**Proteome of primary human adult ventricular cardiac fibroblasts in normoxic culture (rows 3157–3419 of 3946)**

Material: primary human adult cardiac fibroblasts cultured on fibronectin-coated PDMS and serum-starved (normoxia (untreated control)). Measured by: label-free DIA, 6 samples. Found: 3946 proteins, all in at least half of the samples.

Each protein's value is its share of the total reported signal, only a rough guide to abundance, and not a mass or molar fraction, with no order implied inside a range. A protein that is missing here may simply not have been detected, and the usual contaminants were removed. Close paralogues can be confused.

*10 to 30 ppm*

| gene | accession | protein name |
| --- | --- | --- |
| ABLIM3 | O94929 | Actin-binding LIM protein 3 |
| ACADSB | P45954 | Short/branched chain specific acyl-CoA dehydrogenase, mitochondrial |
| ADAM17 | P78536 | Disintegrin and metalloproteinase domain-containing protein 17 |
| AK5 | Q9Y6K8 | Adenylate kinase isoenzyme 5 |
| AKR1C1 | Q04828 | Aldo-keto reductase family 1 member C1 |
| ALDH16A1 | Q8IZ83 | Aldehyde dehydrogenase family 16 member A1 |
| ALDH5A1 | P51649 | Succinate-semialdehyde dehydrogenase, mitochondrial |
| ALG9 | Q9H6U8 | Alpha-1,2-mannosyltransferase ALG9 |
| AMIGO2 | Q86SJ2 | Amphoterin-induced protein 2 |
| ANKH | Q9HCJ1 | Mineralization regulator ANKH |
| ANXA3 | P12429 | Annexin A3 |
| ARHGAP22 | Q7Z5H3 | Rho GTPase-activating protein 22 |
| ARIH1 | Q9Y4X5 | E3 ubiquitin-protein ligase ARIH1 |
| ARL15 | Q9NXU5 | ADP-ribosylation factor-like protein 15 |
| ARL2BP | Q9Y2Y0 | ADP-ribosylation factor-like protein 2-binding protein |
| ATP11C | Q8NB49 | Phospholipid-transporting ATPase IG |
| ATP2C1 | P98194 | Calcium-transporting ATPase type 2C member 1 |
| ATP6AP2 | O75787 | Renin receptor |
| ATP8B1 | O43520 | Phospholipid-transporting ATPase IC |
| BCAR1 | P56945 | Breast cancer anti-estrogen resistance protein 1 |
| BLOC1S2 | Q6QNY1 | Biogenesis of lysosome-related organelles complex 1 subunit 2 |
| BYSL | Q13895 | Bystin |
| C1GALT1 | Q9NS00 | Glycoprotein-N-acetylgalactosamine 3-beta-galactosyltransferase 1 |
| CAPN5 | O15484 | Calpain-5 |
| CASP1 | P29466 | Caspase-1 |
| CCDC25 | Q86WR0 | Coiled-coil domain-containing protein 25 |
| CCDC86 | Q9H6F5 | Coiled-coil domain-containing protein 86 |
| CCDC9 | Q9Y3X0 | Coiled-coil domain-containing protein 9 |
| CCND1 | P24385 | G1/S-specific cyclin-D1 |
| CD46 | P15529 | Membrane cofactor protein |
| CDK9 | P50750 | Cyclin-dependent kinase 9 |
| CELF1 | Q92879 | CUGBP Elav-like family member 1 |
| CEMIP2 | Q9UHN6 | Cell surface hyaluronidase CEMIP2 |
| CES2 | O00748 | Cocaine esterase |
| CETN2 | P41208 | Centrin-2 |
| CGGBP1 | Q9UFW8 | CGG triplet repeat-binding protein 1 |
| CHCHD6 | Q9BRQ6 | MICOS complex subunit MIC25 |
| CHLSN | Q9BRJ6 | Protein cholesin |
| CHMP4A | Q9BY43 | Charged multivesicular body protein 4a |
| CHMP7 | Q8WUX9 | Charged multivesicular body protein 7 |
| COMMD1 | Q8N668 | COMM domain-containing protein 1 |
| CRLF1 | O75462 | Cytokine receptor-like factor 1 |
| CRNKL1 | Q9BZJ0 | Crooked neck-like protein 1 |
| CTTNBP2NL | Q9P2B4 | CTTNBP2 N-terminal-like protein |
| CWC15 | Q9P013 | Spliceosome-associated protein CWC15 homolog |
| CYP20A1 | Q6UW02 | Cytochrome P450 20A1 |
| DAP3 | P51398 | Small ribosomal subunit protein mS29 |
| DDI2 | Q5TDH0 | Protein DDI1 homolog 2 |
| DDX18 | Q9NVP1 | ATP-dependent RNA helicase DDX18 |
| DDX42 | Q86XP3 | ATP-dependent RNA helicase DDX42 |
| DNAJC1 | Q96KC8 | DnaJ homolog subfamily C member 1 |
| DUSP23 | Q9BVJ7 | Dual specificity protein phosphatase 23 |
| DUT | P33316 | Deoxyuridine 5'-triphosphate nucleotidohydrolase, mitochondrial |
| DYNLT1 | P63172 | Dynein light chain Tctex-type 1 |
| EBNA1BP2 | Q99848 | Probable rRNA-processing protein EBP2 |
| ECPAS | Q5VYK3 | Proteasome adapter and scaffold protein ECM29 |
| EDC3 | Q96F86 | Enhancer of mRNA-decapping protein 3 |
| EFEMP2 | O95967 | EGF-containing fibulin-like extracellular matrix protein 2 |
| ENSA | O43768 | Alpha-endosulfine |
| EOGT | Q5NDL2 | EGF domain-specific O-linked N-acetylglucosamine transferase |
| ERBIN | Q96RT1 | Erbin |
| ERCC6 | P0DP91 | Chimeric ERCC6-PGBD3 protein |
| EVA1A | Q9H8M9 | Protein eva-1 homolog A |
| EXOSC2 | Q13868 | Exosome complex component RRP4 |
| FADS3 | Q9Y5Q0 | Fatty acid desaturase 3 |
| FAM177A1 | Q8N128 | Protein FAM177A1 |
| FBXO3 | Q9UK99 | F-box only protein 3 |
| FCHO2 | Q0JRZ9 | F-BAR domain only protein 2 |
| FGF1 | P05230 | Fibroblast growth factor 1 |
| FLYWCH2 | Q96CP2 | FLYWCH family member 2 |
| FNBP1 | Q96RU3 | Formin-binding protein 1 |
| FUT8 | Q9BYC5 | Alpha-(1,6)-fucosyltransferase |
| FYN | P06241 | Tyrosine-protein kinase Fyn |
| GALNS | P34059 | N-acetylgalactosamine-6-sulfatase |
| GET1 | O00258 | Guided entry of tail-anchored proteins factor 1 |
| GGACT | Q9BVM4 | Gamma-glutamylaminecyclotransferase |
| GGT7 | Q9UJ14 | Glutathione hydrolase 7 |
| GLMP | Q8WWB7 | Glycosylated lysosomal membrane protein |
| GNG11 | P61952 | Guanine nucleotide-binding protein G(I)/G(S)/G(O) subunit gamma-11 |
| GOLGA3 | Q08378 | Golgin subfamily A member 3 |
| GPR107 | Q5VW38 | Protein GPR107 |
| GTF2F1 | P35269 | General transcription factor IIF subunit 1 |
| GTF2F2 | P13984 | General transcription factor IIF subunit 2 |
| HERC4 | Q5GLZ8 | Probable E3 ubiquitin-protein ligase HERC4 |
| HMBS | P08397 | Porphobilinogen deaminase |
| HNRNPLL | Q8WVV9 | Heterogeneous nuclear ribonucleoprotein L-like |
| HOMER3 | Q9NSC5 | Homer protein homolog 3 |
| HS2ST1 | Q7LGA3 | Heparan sulfate 2-O-sulfotransferase 1 |
| HSPA2 | P54652 | Heat shock-related 70 kDa protein 2 |
| HUWE1 | Q7Z6Z7 | E3 ubiquitin-protein ligase HUWE1 |
| IFI30 | P13284 | Gamma-interferon-inducible lysosomal thiol reductase |
| ILKAP | Q9H0C8 | Integrin-linked kinase-associated serine/threonine phosphatase 2C |
| IMPACT | Q9P2X3 | Protein IMPACT |
| IPO9 | Q96P70 | Importin-9 |
| IRAK4 | Q9NWZ3 | Interleukin-1 receptor-associated kinase 4 |
| ITFG1 | Q8TB96 | T-cell immunomodulatory protein |
| ITM2C | Q9NQX7 | Integral membrane protein 2C |
| ITPRIP | Q8IWB1 | Inositol 1,4,5-trisphosphate receptor-interacting protein |
| KCTD21 | Q4G0X4 | BTB/POZ domain-containing protein KCTD21 |
| KIF3A | Q9Y496 | Kinesin-like protein KIF3A |
| KLC2 | Q9H0B6 | Kinesin light chain 2 |
| KLC4 | Q9NSK0 | Kinesin light chain 4 |
| KRR1 | Q13601 | KRR1 small subunit processome component homolog |
| KSR1 | Q8IVT5 | Kinase suppressor of Ras 1 |
| LACC1 | Q8IV20 | Purine nucleoside phosphorylase LACC1 |
| LARP4B | Q92615 | La-related protein 4B |
| LRRC17 | Q8N6Y2 | Leucine-rich repeat-containing protein 17 |
| LRRC8A | Q8IWT6 | Volume-regulated anion channel subunit LRRC8A |
| LSM2 | Q9Y333 | U6 snRNA-associated Sm-like protein LSm2 |
| MAIP1 | Q8WWC4 | m-AAA protease-interacting protein 1, mitochondrial |
| MAK16 | Q9BXY0 | Protein MAK16 homolog |
| MAN1A2 | O60476 | Mannosyl-oligosaccharide 1,2-alpha-mannosidase IB |
| MAP4K5 | Q9Y4K4 | Mitogen-activated protein kinase kinase kinase kinase 5 |
| MARCKSL1 | P49006 | MARCKS-related protein |
| ME3 | Q16798 | NADP-dependent malic enzyme, mitochondrial |
| METTL26 | Q96S19 | Methyltransferase-like 26 |
| MFN2 | O95140 | Mitofusin-2 |
| MICALL1 | Q8N3F8 | MICAL-like protein 1 |
| MICU2 | Q8IYU8 | Calcium uptake protein 2, mitochondrial |
| MLF2 | Q15773 | Myeloid leukemia factor 2 |
| MOXD1 | Q6UVY6 | DBH-like monooxygenase protein 1 |
| MPO | P05164 | Myeloperoxidase |
| MRPL37 | Q9BZE1 | Large ribosomal subunit protein mL37 |
| MRPL38 | Q96DV4 | Large ribosomal subunit protein mL38 |
| MRPL39 | Q9NYK5 | Large ribosomal subunit protein mL39 |
| MRPL44 | Q9H9J2 | Large ribosomal subunit protein mL44 |
| MRPL45 | Q9BRJ2 | Large ribosomal subunit protein mL45 |
| MRPL47 | Q9HD33 | Large ribosomal subunit protein uL29m |
| MRPS14 | O60783 | Small ribosomal subunit protein uS14m |
| MRPS18B | Q9Y676 | Small ribosomal subunit protein mS40 |
| MRPS2 | Q9Y399 | Small ribosomal subunit protein uS2m |
| MRPS21 | P82921 | Small ribosomal subunit protein bS21m |
| MRPS27 | Q92552 | Small ribosomal subunit protein mS27 |
| MYBBP1A | Q9BQG0 | Myb-binding protein 1A |
| MYO5A | Q9Y4I1 | Unconventional myosin-Va |
| MYO9B | Q13459 | Unconventional myosin-IXb |
| MZT2B | Q6NZ67 | Mitotic-spindle organizing protein 2B |
| NAA20 | P61599 | N-alpha-acetyltransferase 20 |
| NAT1 | P18440 | Arylamine N-acetyltransferase 1 |
| NAV1 | Q8NEY1 | Neuron navigator 1 |
| NCBP2 | P52298 | Nuclear cap-binding protein subunit 2 |
| NCKIPSD | Q9NZQ3 | NCK-interacting protein with SH3 domain |
| NEK9 | Q8TD19 | Serine/threonine-protein kinase Nek9 |
| NIBAN1 | Q9BZQ8 | Protein Niban 1 |
| NOC3L | Q8WTT2 | Nucleolar complex protein 3 homolog |
| NOL9 | Q5SY16 | Polynucleotide 5'-hydroxyl-kinase NOL9 |
| NOP16 | Q9Y3C1 | Nucleolar protein 16 |
| NOTCH3 | Q9UM47 | Neurogenic locus notch homolog protein 3 |
| NRXN3 | Q9Y4C0 | Neurexin-3 |
| NT5DC2 | Q9H857 | 5'-nucleotidase domain-containing protein 2 |
| NUB1 | Q9Y5A7 | NEDD8 ultimate buster 1 |
| NUP88 | Q99567 | Nuclear pore complex protein Nup88 |
| ODR4 | Q5SWX8 | Protein odr-4 homolog |
| OGT | O15294 | UDP-N-acetylglucosamine--peptide N-acetylglucosaminyltransferase 110 kDa subunit |
| OXR1 | Q8N573 | Oxidation resistance protein 1 |
| PAAF1 | Q9BRP4 | Proteasomal ATPase-associated factor 1 |
| PARP4 | Q9UKK3 | Protein mono-ADP-ribosyltransferase PARP4 |
| PATL1 | Q86TB9 | Protein PAT1 homolog 1 |
| PC | P11498 | Pyruvate carboxylase, mitochondrial |
| PCBD1 | P61457 | Pterin-4-alpha-carbinolamine dehydratase |
| PCID2 | Q5JVF3 | PCI domain-containing protein 2 |
| PDCL3 | Q9H2J4 | Phosducin-like protein 3 |
| PDHX | O00330 | Pyruvate dehydrogenase protein X component, mitochondrial |
| PFDN5 | Q99471 | Prefoldin subunit 5 |
| PIGR | P01833 | Polymeric immunoglobulin receptor |
| PIK3C3 | Q8NEB9 | Phosphatidylinositol 3-kinase catalytic subunit type 3 |
| PIP5K1A | Q99755 | Phosphatidylinositol 4-phosphate 5-kinase type-1 alpha |
| PLXDC2 | Q6UX71 | Plexin domain-containing protein 2 |
| PNPT1 | Q8TCS8 | Polyribonucleotide nucleotidyltransferase 1, mitochondrial |
| POLDIP3 | Q9BY77 | Polymerase delta-interacting protein 3 |
| PPM1H | Q9ULR3 | Protein phosphatase 1H |
| PPP6R3 | Q5H9R7 | Serine/threonine-protein phosphatase 6 regulatory subunit 3 |
| PRKCD | Q05655 | Protein kinase C delta type |
| PRKDC | P78527 | DNA-dependent protein kinase catalytic subunit |
| PRPF3 | O43395 | U4/U6 small nuclear ribonucleoprotein Prp3 |
| PSIP1 | O75475 | PC4 and SFRS1-interacting protein |
| PSMB10 | P40306 | Proteasome subunit beta type-10 |
| PTDSS2 | Q9BVG9 | Phosphatidylserine synthase 2 |
| PTEN | P60484 | Phosphatidylinositol 3,4,5-trisphosphate 3-phosphatase and dual-specificity protein phosphatase PTEN |
| PXDC1 | Q5TGL8 | PX domain-containing protein 1 |
| PXK | Q7Z7A4 | PX domain-containing protein kinase-like protein |
| PYCR3 | Q53H96 | Pyrroline-5-carboxylate reductase 3 |
| RAB22A | Q9UL26 | Ras-related protein Rab-22A |
| RAB24 | Q969Q5 | Ras-related protein Rab-24 |
| RAB29 | O14966 | Ras-related protein Rab-7L1 |
| RABGAP1 | Q9Y3P9 | Rab GTPase-activating protein 1 |
| RAPH1 | Q70E73 | Ras-associated and pleckstrin homology domains-containing protein 1 |
| RBBP5 | Q15291 | Retinoblastoma-binding protein 5 |
| RBM12B | Q8IXT5 | RNA-binding protein 12B |
| RDH5 | Q92781 | Retinol dehydrogenase 5 |
| REPS1 | Q96D71 | RalBP1-associated Eps domain-containing protein 1 |
| RIMOC1 | A6NDU8 | RAB7A-interacting MON1-CCZ1 complex subunit 1 |
| RNF114 | Q9Y508 | E3 ubiquitin-protein ligase RNF114 |
| RRM1 | P23921 | Ribonucleoside-diphosphate reductase large subunit |
| RRP1 | P56182 | Ribosomal RNA processing protein 1 homolog A |
| RTL8C | A6ZKI3 | Retrotransposon Gag-like protein 8C |
| RUSF1 | Q96GQ5 | RUS family member 1 |
| RWDD4 | Q6NW29 | RWD domain-containing protein 4 |
| SCRN2 | Q96FV2 | Secernin-2 |
| SCRN3 | Q0VDG4 | Secernin-3 |
| SEC11C | Q9BY50 | Signal peptidase complex catalytic subunit SEC11C |
| SEMA5A | Q13591 | Semaphorin-5A |
| SERF2 | P84101 | Small EDRK-rich factor 2 |
| SERPINA10 | Q9UK55 | Protein Z-dependent protease inhibitor |
| SERPINB2 | P05120 | Plasminogen activator inhibitor 2 |
| SIRPA | P78324 | Tyrosine-protein phosphatase non-receptor type substrate 1 |
| SIRT2 | Q8IXJ6 | NAD-dependent protein deacetylase sirtuin-2 |
| SKIC2 | Q15477 | Superkiller complex protein 2 |
| SLC25A13 | Q9UJS0 | Electrogenic aspartate/glutamate antiporter SLC25A13, mitochondrial |
| SLC35B2 | Q8TB61 | Adenosine 3'-phospho 5'-phosphosulfate transporter 1 |
| SLC39A14 | Q15043 | Metal cation symporter ZIP14 |
| SLC4A7 | Q9Y6M7 | Sodium bicarbonate cotransporter 3 |
| SLC7A1 | P30825 | High affinity cationic amino acid transporter 1 |
| SLC9A1 | P19634 | Sodium/hydrogen exchanger 1 |
| SLTM | Q9NWH9 | SAFB-like transcription modulator |
| SNRNP200 | O75643 | U5 small nuclear ribonucleoprotein 200 kDa helicase |
| SNRNP27 | Q8WVK2 | U4/U6.U5 small nuclear ribonucleoprotein 27 kDa protein |
| SNRPGP15/SNRPG | A8MWD9 | Putative small nuclear ribonucleoprotein G-like protein 15 |
| SNX33 | Q8WV41 | Sorting nexin-33 |
| SON | P18583 | Protein SON |
| SRXN1 | Q9BYN0 | Sulfiredoxin-1 |
| STAU2 | Q9NUL3 | Double-stranded RNA-binding protein Staufen homolog 2 |
| STXBP5 | Q5T5C0 | Syntaxin-binding protein 5 |
| SUMF1 | Q8NBK3 | Formylglycine-generating enzyme |
| SVIL | O95425 | Supervillin |
| SYNJ2 | O15056 | Synaptojanin-2 |
| SZRD1 | Q7Z422 | SUZ RNA-binding domain-containing |
| TACO1 | Q9BSH4 | Translational activator of cytochrome c oxidase 1 |
| TAOK1 | Q7L7X3 | Serine/threonine-protein kinase TAO1 |
| TBC1D17 | Q9HA65 | TBC1 domain family member 17 |
| TBC1D20 | Q96BZ9 | TBC1 domain family member 20 |
| TBC1D23 | Q9NUY8 | TBC1 domain family member 23 |
| TBK1 | Q9UHD2 | Serine/threonine-protein kinase TBK1 |
| TBL1XR1 | Q9BZK7 | F-box-like/WD repeat-containing protein TBL1XR1 |
| TCEAL3 | Q969E4 | Transcription elongation factor A protein-like 3 |
| TEX10 | Q9NXF1 | Testis-expressed protein 10 |
| TIMP2 | P16035 | Metalloproteinase inhibitor 2 |
| TM7SF3 | Q9NS93 | Transmembrane 7 superfamily member 3 |
| TMEM245 | Q9H330 | Transmembrane protein 245 |
| TNFAIP8 | O95379 | Tumor necrosis factor alpha-induced protein 8 |
| TPRG1L | Q5T0D9 | Tumor protein p63-regulated gene 1-like protein |
| TRIM22 | Q8IYM9 | E3 ubiquitin-protein ligase TRIM22 |
| TXNL4A | P83876 | Thioredoxin-like protein 4A |
| UBA7 | P41226 | Ubiquitin-like modifier-activating enzyme 7 |
| UBE3A | Q05086 | Ubiquitin-protein ligase E3A |
| UBL4A | P11441 | Ubiquitin-like protein 4A |
| USP10 | Q14694 | Ubiquitin carboxyl-terminal hydrolase 10 |
| USP8 | P40818 | Ubiquitin carboxyl-terminal hydrolase 8 |
| USP9X | Q93008 | Ubiquitin carboxyl-terminal hydrolase 9X |
| UVRAG | Q9P2Y5 | UV radiation resistance-associated gene protein |
| VPS35L | Q7Z3J2 | VPS35 endosomal protein-sorting factor-like |
| VPS36 | Q86VN1 | Vacuolar protein-sorting-associated protein 36 |
| VTI1A | Q96AJ9 | Vesicle transport through interaction with t-SNAREs homolog 1A |
| WDR48 | Q8TAF3 | WD repeat-containing protein 48 |
| WIPF2 | Q8TF74 | WAS/WASL-interacting protein family member 2 |
| WIPI1 | Q5MNZ9 | WD repeat domain phosphoinositide-interacting protein 1 |
| YARS2 | Q9Y2Z4 | Tyrosine--tRNA ligase, mitochondrial |
| YTHDF2 | Q9Y5A9 | YTH domain-containing family protein 2 |
| ZRANB2 | O95218 | Zinc finger Ran-binding domain-containing protein 2 |

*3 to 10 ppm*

| symbol | accession | name |
| --- | --- | --- |
| ABR | Q12979 | Active breakpoint cluster region-related protein |
| CLPX | O76031 | ATP-dependent clpX-like chaperone, mitochondrial |
| EMG1 | Q92979 | Ribosomal RNA small subunit methyltransferase NEP1 |
| LTBP1 | Q14766 | Latent-transforming growth factor beta-binding protein 1 |